**OPR7 12-oxo-phytodienoic acid reductase7 in Zea mays**

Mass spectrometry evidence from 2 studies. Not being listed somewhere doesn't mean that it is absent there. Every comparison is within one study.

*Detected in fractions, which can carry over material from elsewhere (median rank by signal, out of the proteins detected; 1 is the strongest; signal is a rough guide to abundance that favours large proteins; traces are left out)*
leaf, depleted of abundant proteins  #530 of 2100 (1 study)

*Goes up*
RuBisCO-depleted leaf extracts of maize inbred B73 | drought (10 days) vs well-watered, in inbred B73 | 1.7-fold (n=3)

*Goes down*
roots of greenhouse-grown maize plants inoculated with Andropogon virginicus soil rhizobiota | live vs autoclaved Andropogon inoculum, both under ambient moisture | 1.8-fold (n=3)